**ATP2C1 (Calcium-transporting ATPase type 2C member 1), Homo sapiens (entries 1 to 212 of 637)**

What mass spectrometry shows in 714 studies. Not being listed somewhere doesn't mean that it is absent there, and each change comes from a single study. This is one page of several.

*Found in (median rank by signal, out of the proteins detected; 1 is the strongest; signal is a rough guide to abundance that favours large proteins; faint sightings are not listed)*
soleus muscle [rank 340 of 5800 (1 study)]
COR-L24 cells [rank 740 of 8500 (1 study)]
valve interstitial cells [rank 800 of 7600 (1 study)]
proximal tubular epithelial cells [rank 740 of 6400 (1 study)]
D283 Med cells [rank 920 of 9600 (1 study)]
N/TERT-1 keratinocytes [rank 790 of 6900 (1 study)]
RH36 cells [rank 720 of 4300 (1 study)]
Calu-3 cells [rank 1100 of 7400 (2 studies, 580 to 1600)]
parietal cortex [rank 770 of 3700 (1 study)]
ARPE-19 cells [rank 1200 of 8300 (1 study)]
KYSE-270 cells [rank 1200 of 8300 (1 study)]
Merkel cell carcinoma xenograft tumor (Homo sapiens with Mus musculus) [rank 1400 of 11000 (1 study)]
cervical squamous cell carcinoma cells [rank 1100 of 6300 (1 study)]
NUGC-4 cells [rank 680 of 2300 (1 study)]
Calu-3 cells (Homo sapiens with Severe acute respiratory syndrome coronavirus 2) [rank 1200 of 7400 (4 studies, 650 to 2100)]
HSMM-C3 cells [rank 930 of 4100 (1 study)]
BT-20 cells [rank 1300 of 8100 (1 study)]
low-grade serous ovarian cancer cells [rank 860 of 3400 (1 study)]
blood platelets [rank 760 of 2600 (4 studies, 580 to 960)]
platelets [rank 920 of 3500 (5 studies, 350 to 1500)]
OCI-Ly1 cells [rank 1400 of 7900 (1 study)]
thrombus [rank 560 of 1200 (1 study)]
JJN-3 cells [rank 1500 of 8400 (1 study)]
craniopharyngioma [rank 1200 of 5300 (1 study)]
iPSC-derived cortical neurons [rank 1100 of 4600 (1 study)]
Ewing sarcoma cells [rank 1400 of 7300 (1 study)]
2-cell embryo [rank 1300 of 6100 (1 study)]
prefrontal cortex [rank 1600 of 8500 (1 study)]
retinal pigment epithelium [rank 1500 of 7100 (1 study)]
germinal vesicle oocytes [rank 1300 of 6000 (1 study)]
bile duct [rank 1200 of 4600 (1 study)]
TT cells [rank 1600 of 8100 (1 study)]
SU.86.86 cells [rank 1600 of 7900 (1 study)]
MKN45 cells [rank 880 of 2400 (1 study)]
epidermal keratinocytes [rank 1100 of 3400 (2 studies, 790 to 1300)]
HFFF-TERT fibroblasts (Homo sapiens with human cytomegalovirus) [rank 1400 of 5800 (1 study)]
LX-2 cells [rank 1600 of 7300 (2 studies, 830 to 2500)]
NCI-H660 cells [rank 1900 of 9500 (1 study)]
tumor [rank 1500 of 6200 (1 study)]
KBM-7 cells [rank 1700 of 7500 (1 study)]
OVCAR-8 cells [rank 1500 of 6300 (2 studies, 1300 to 1800)]
Hs 578T cells [rank 1500 of 5600 (2 studies, 510 to 2400)]
colon cancer cells [rank 1500 of 6100 (1 study)]
fibroblasts (Homo sapiens with Human betaherpesvirus 5) [rank 1600 of 6900 (1 study)]
iPSC-derived neural cells [rank 1800 of 8300 (1 study)]
cancer cell lines [rank 1600 of 6600 (1 study)]
pleura [rank 1500 of 5500 (1 study)]
kidney tubular epithelial cells [rank 1900 of 9200 (1 study)]
HFFF-TERT fibroblasts (Homo sapiens with Human betaherpesvirus 5) [rank 1700 of 7000 (2 studies, 1600 to 1800)]
osteoblasts [rank 1700 of 7100 (1 study)]
1BR3-hTERT cells [rank 1700 of 7400 (1 study)]
LS180 cells [rank 2100 of 11000 (1 study)]
K029A cells [rank 1600 of 6600 (1 study)]
Huh7 cells (Homo sapiens with MERS coronavirus) [rank 1700 of 6900 (1 study)]
bone marrow plasma cells [rank 1600 of 5900 (1 study)]
induced neurons [rank 1800 of 6900 (4 studies, 1600 to 3500)]
A-498 cells [rank 1600 of 5300 (2 studies, 1500 to 1600)]
SK-MEL-28 cells [rank 1800 of 7000 (2 studies, 1500 to 2100)]
HCCLM3 cells [rank 1600 of 5800 (1 study)]
hepatic stellate cells [rank 1700 of 6400 (1 study)]
induced hepatocytes [rank 1700 of 5900 (1 study)]
anterior lens capsule [rank 1600 of 5500 (1 study)]
myospheres [rank 1100 of 2500 (1 study)]
IMR-90 cells [rank 2000 of 7500 (1 study)]
MRC-5 cells (Homo sapiens with Simian adenovirus Y25 with Severe acute respiratory syndrome coronavirus 2) [rank 1800 of 5900 (1 study)]
HLE-B3 cells [rank 1600 of 4600 (1 study)]
NCI-H1568 cells [rank 2000 of 7200 (1 study)]
HFFF2 cells (Homo sapiens with Human betaherpesvirus 5) [rank 1900 of 6800 (1 study)]
BT-549 cells [rank 1900 of 7000 (3 studies, 1700 to 2100)]
Huh7 cells (Homo sapiens with Severe acute respiratory syndrome coronavirus 2) [rank 2000 of 7600 (1 study)]
fibroblasts (Homo sapiens with Murine respirovirus) [rank 2000 of 7300 (1 study)]
urothelial cells [rank 2100 of 7500 (1 study)]
GP2d cells [rank 1900 of 6200 (1 study)]
HT-1080 cells [rank 2200 of 8200 (3 studies, 1300 to 2300)]
H226 cells [rank 1400 of 3100 (1 study)]
granulosa cells [rank 1500 of 4000 (4 studies, 1000 to 2100)]
Huh7 cells (Homo sapiens with SARS coronavirus) [rank 2000 of 6500 (1 study)]
cultured cancer cells [rank 2200 of 8300 (1 study)]
hTERT RPE-1 cells [rank 2100 of 7100 (3 studies, 1600 to 2300)]
astrocytes (Homo sapiens with Human immunodeficiency virus 1 with Severe acute respiratory syndrome coronavirus 2) [rank 1800 of 5600 (1 study)]
urothelial cells (Homo sapiens with BK polyomavirus) [rank 2100 of 7500 (1 study)]
astrocytes (Homo sapiens with Severe acute respiratory syndrome coronavirus 2) [rank 1800 of 5600 (1 study)]
1321N1 cells [rank 2500 of 11000 (1 study)]
RMG-1 cells [rank 1200 of 2500 (1 study)]
U-87 MG cells [rank 2100 of 7400 (3 studies, 2000 to 2200)]
ovarian clear cell carcinoma cells [rank 1900 of 6100 (1 study)]
prostate tumor orthograft (Homo sapiens with Mus musculus) [rank 1300 of 3000 (1 study)]
EBC-1 cells [rank 1800 of 5000 (2 studies, 1700 to 1800)]
fibroblasts [rank 2100 of 7300 (3 studies, 1800 to 3000)]
VCaP cells [rank 2000 of 6300 (2 studies, 810 to 3200)]
TEX cells [rank 2100 of 6800 (1 study)]
tonsil [rank 1800 of 5000 (1 study)]
naive pluripotent stem cells [rank 1700 of 4300 (1 study)]
LM2 cells [rank 2200 of 7400 (1 study)]
neuroblastoma cells [rank 1600 of 3800 (1 study)]
C-28/I2 cells [rank 1600 of 3800 (1 study)]
placenta barrier model [rank 2200 of 7000 (1 study)]
HBLAK cells [rank 1300 of 2400 (1 study)]
iPSC-derived astrocytes (Homo sapiens with JC polyomavirus) [rank 2300 of 7600 (1 study)]
renal proximal tubular epithelial cells [rank 2300 of 7500 (1 study)]
VM-Cub-1 cells [rank 1300 of 2400 (1 study)]
renal proximal tubular epithelial cells (Homo sapiens with BK polyomavirus) [rank 2300 of 7500 (1 study)]
fibroblasts (Homo sapiens with human cytomegalovirus) [rank 2200 of 6600 (1 study)]
oocytes [rank 1200 of 1900 (1 study)]
NCI-H929 cells [rank 2500 of 8500 (1 study)]
RKO cells [rank 2200 of 6500 (6 studies, 1800 to 3300)]
blastocyst [rank 2100 of 5800 (1 study)]
blood [rank 1600 of 3400 (1 study)]
BJ fibroblasts [rank 1400 of 2500 (1 study)]
prostate cancer organoids [rank 2300 of 7100 (1 study)]
iPSC-derived neurons [rank 2300 of 6800 (6 studies, 1600 to 3300)]
A431 cells [rank 2500 of 7900 (3 studies, 1700 to 2500)]
occipital cortex [rank 1700 of 3800 (1 study)]
RD cells [rank 2500 of 7700 (2 studies, 580 to 4300)]
keratinocytes [rank 1800 of 4000 (5 studies, 1100 to 2300)]
mesenchymal stem cells [rank 1900 of 4800 (4 studies, 1500 to 2900)]
HFF-1 cells (Homo sapiens with Human betaherpesvirus 5) [rank 2000 of 5100 (1 study)]
MCF7 and T47D cells [rank 2400 of 7400 (1 study)]
iPSC-derived cardioids [rank 1900 of 4600 (1 study)]
dermal fibroblasts [rank 2100 of 5700 (8 studies, middle half 2000 to 2400)]
MRC-5 cells [rank 1900 of 4700 (2 studies, 1700 to 2200)]
bone marrow mesenchymal stem cells [rank 2400 of 7100 (1 study)]
HFFF2 cells [rank 2300 of 6700 (1 study)]
OV231 cells [rank 2400 of 7200 (1 study)]
Ishikawa cells [rank 2100 of 5400 (2 studies, 1800 to 2400)]
BJ-5ta cells [rank 2300 of 6400 (1 study)]
SNU-387 cells [rank 2300 of 6300 (2 studies, 1000 to 3500)]
iPSC-derived endothelial cells [rank 2300 of 6700 (1 study)]
HPAC cells [rank 2200 of 6100 (1 study)]
Huh7 cells [rank 2500 of 7400 (9 studies, middle half 2000 to 3300)]
gastric cancer cell lines [rank 2500 of 7500 (1 study)]
NB1 cells [rank 2600 of 8300 (2 studies, 1100 to 4200)]
adipocytes [rank 1600 of 3000 (1 study)]
honeycomb cyst airway [rank 1700 of 3500 (1 study)]
iPSC-derived neuronal cells [rank 2500 of 7600 (1 study)]
U251 cells [rank 2100 of 5400 (3 studies, 2000 to 3900)]
HMC3 cells [rank 2600 of 8100 (2 studies, 2400 to 2900)]
podocytes [rank 1600 of 2900 (1 study)]
HFF-1 cells [rank 2100 of 5400 (3 studies, 1300 to 4300)]
sperm [rank 2100 of 5000 (3 studies, 720 to 4000)]
breast tumor [rank 2000 of 4600 (3 studies, 2000 to 2800)]
293T cells [rank 2600 of 7600 (1 study)]
Tig120 fibroblasts [rank 1700 of 3500 (1 study)]
foreskin fibroblasts [rank 2500 of 7200 (1 study)]
articular chondrocytes [rank 2500 of 7200 (1 study)]
bladder cancer cell lines [rank 2100 of 4900 (1 study)]
intestinal organoid monolayers (Homo sapiens with microbial community) [rank 2400 of 6300 (1 study)]
HCT-15 cells [rank 2200 of 5400 (1 study)]
prostate cancer cells [rank 2800 of 8400 (2 studies, 2300 to 3200)]
cerebellum [rank 1900 of 3800 (2 studies, 1400 to 2400)]
H441 cells [rank 2600 of 7600 (3 studies, 1500 to 2600)]
DAOY cells [rank 2300 of 5900 (2 studies, 1500 to 3200)]
iPSC-derived astrocytes [rank 2500 of 6800 (4 studies, 1800 to 3500)]
293T cells (Homo sapiens with Severe acute respiratory syndrome coronavirus 2) [rank 2600 of 7600 (1 study)]
HaCaT cells (Homo sapiens with Human alphaherpesvirus 1) [rank 2300 of 5800 (1 study)]
NCI-H1975 cells [rank 2700 of 7900 (1 study)]
22Rv1 cells [rank 2400 of 6000 (4 studies, 1800 to 3300)]
SK-N-BE(2) cells [rank 2500 of 6600 (2 studies, 2200 to 2700)]
epithelium overlying fibroblastic foci [rank 1500 of 2500 (1 study)]
low-grade serous ovarian carcinoma cell lines [rank 2300 of 5500 (1 study)]
pancreatic tumor [rank 2800 of 8200 (2 studies, 2400 to 3100)]
iPSC-derived retinal pigment epithelium [rank 2700 of 7600 (1 study)]
cancer-associated fibroblasts [rank 2500 of 6700 (2 studies, 1100 to 3900)]
synovial membrane [rank 2600 of 7000 (1 study)]
olfactory neuroepithelial cells [rank 1700 of 2900 (1 study)]
SCaBER cells [rank 2300 of 5400 (1 study)]
KM12 cells [rank 2300 of 5500 (2 studies, 2000 to 2600)]
astrocytes [rank 2200 of 4800 (2 studies, 1600 to 2700)]
BE(2)-C cells [rank 2300 of 5400 (2 studies, 2200 to 2400)]
GSC456 glioblastoma stem cells [rank 2600 of 7000 (1 study)]
H4 cells [rank 2300 of 5100 (1 study)]
midbrain organoids [rank 2500 of 6300 (1 study)]
SKOV3-IP1 cells [rank 2500 of 6300 (1 study)]
nasal epithelium ALI culture [rank 2100 of 4300 (1 study)]
VL-17A cells [rank 2500 of 6100 (1 study)]
luminal progenitor cells [rank 2400 of 5800 (1 study)]
SK-N-BE(2) cells (Homo sapiens with Human alphaherpesvirus 3) [rank 2400 of 5600 (1 study)]
peripheral blood mononuclear cells [rank 2500 of 6300 (3 studies, 1500 to 3500)]
nasal epithelium ALI culture (Homo sapiens with Severe acute respiratory syndrome coronavirus 2) [rank 2100 of 4300 (1 study)]
pancreatic stellate cells [rank 2100 of 4200 (1 study)]
lung [rank 2700 of 6700 (4 studies, 2200 to 3700)]
AML cells [rank 2500 of 6000 (1 study)]
embryonic stem cells [rank 2900 of 8100 (4 studies, 1700 to 3000)]
HaCaT cells [rank 3000 of 8400 (3 studies, 2200 to 4100)]
OVCAR-3 cells [rank 3000 of 8700 (2 studies, 2000 to 4000)]
QBI-293 cells [rank 2700 of 7000 (1 study)]
DKFZ-BT66 cells [rank 2500 of 5700 (1 study)]
trophectoderm stem cells [rank 1800 of 3000 (1 study)]
hTERT-BJ-5ta fibroblasts [rank 1600 of 2300 (1 study)]
skin fibroblasts [rank 2700 of 6800 (2 studies, 2200 to 3200)]
tumor pericytes [rank 2500 of 5600 (1 study)]
pancreatic cancer cells [rank 2800 of 7000 (2 studies)]
RC-K8 cells [rank 2900 of 7800 (1 study)]
A549-hACE2 cells [rank 2700 of 6700 (1 study)]
pancreatic islets [rank 2500 of 5800 (2 studies, 2000 to 3100)]
glioblastoma cells [rank 2800 of 7200 (3 studies, 1900 to 2900)]
A549-hACE2 cells (Homo sapiens with Severe acute respiratory syndrome coronavirus 2) [rank 2700 of 6700 (1 study)]
pericytes [rank 2700 of 6500 (1 study)]
PEO1 cells [rank 2700 of 6300 (1 study)]
LS1034 cells [rank 3000 of 7900 (1 study)]
myotubes [rank 2000 of 3700 (2 studies, 1600 to 2500)]
endothelial cells [rank 2200 of 4300 (1 study)]
TIG-3 cells [rank 2700 of 6700 (1 study)]
liver sinusoidal endothelial cells [rank 2800 of 6800 (1 study)]
skeletal muscle myotubes [rank 2000 of 3400 (2 studies, 1500 to 2500)]
intestinal epithelial cell monolayers [rank 2500 of 5500 (1 study)]
mesangial cells [rank 2800 of 6800 (1 study)]
OECM-1 cells [rank 2800 of 6700 (1 study)]
endometrium [rank 2100 of 4000 (1 study)]
iPSC-derived macrophages [rank 2900 of 7200 (2 studies, 2100 to 3700)]
meibomian gland carcinoma cells [rank 2100 of 3800 (1 study)]
DLD-1 cells [rank 2300 of 4600 (7 studies, 1300 to 3500)]